## TG 18:1_20:1_22:4

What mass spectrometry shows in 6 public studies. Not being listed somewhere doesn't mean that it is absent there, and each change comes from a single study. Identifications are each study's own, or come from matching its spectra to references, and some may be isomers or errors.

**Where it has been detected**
MIA PaCa-2 cells (Homo sapiens) | 1 study
PANC-1 cells (Homo sapiens) | 1 study
ear skin (Mus musculus) | 1 study
skeletal muscle (Mus musculus) | 1 study
inguinal adipose tissue (Mus musculus) | 1 study
perigonadal adipose tissue (Mus musculus) | 1 study
liver (Mus musculus) | 1 study
liver tumor (Mus musculus) | 1 study
mPDAC1 cells (Mus musculus) | 1 study
pancreatic cancer cells (Mus musculus) | 1 study

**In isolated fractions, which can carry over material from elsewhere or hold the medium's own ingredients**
skeletal muscle, mitochondria (Mus musculus) | 1 study

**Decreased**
lipid-depleted vs lipid-replete serum, in RPMI — KrasG12D; Trp53-null mouse pancreatic ductal adenocarcinoma cells (mPDAC1) cultured in RPMI-1640 — 2.8x (n=3)
lipid-depleted vs lipid-replete serum, in TIFM — KrasG12D; Trp53-null mouse pancreatic ductal adenocarcinoma cells (mPDAC1) cultured in TIFM — 12x (n=3)
lipid-depleted vs lipid-replete serum, in TIFM + arginine — KrasG12D; Trp53-null mouse pancreatic ductal adenocarcinoma cells (mPDAC1) cultured in TIFM supplemented with 1.149 mM arginine — 3.4x (n=3)
arginine supplementation (1.149 mM) vs none, in TIFM with lipid-replete serum — KrasG12D; Trp53-null mouse pancreatic ductal adenocarcinoma cells (mPDAC1) cultured in TIFM supplemented with 1.149 mM arginine vs KrasG12D; Trp53-null mouse pancreatic ductal adenocarcinoma cells (mPDAC1) cultured in TIFM — 1.8x (n=3)